Title: Family with sequence similarity 120A (FAM120A), Chlorocebus sabaeus [A0A0D9R403]

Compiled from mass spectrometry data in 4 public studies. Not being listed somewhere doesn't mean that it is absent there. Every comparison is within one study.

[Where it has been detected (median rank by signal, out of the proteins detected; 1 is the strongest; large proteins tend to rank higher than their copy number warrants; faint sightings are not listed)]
* COS-7 cells	rank 1200 of 7900 (1 study)
* Vero E6 cells	rank 1800 of 5100 (2 studies, 1400 to 2200)
* Vero E6 cells (Chlorocebus sabaeus with Severe acute respiratory syndrome coronavirus 2)	rank 1900 of 4400 (3 studies, 840 to 2000)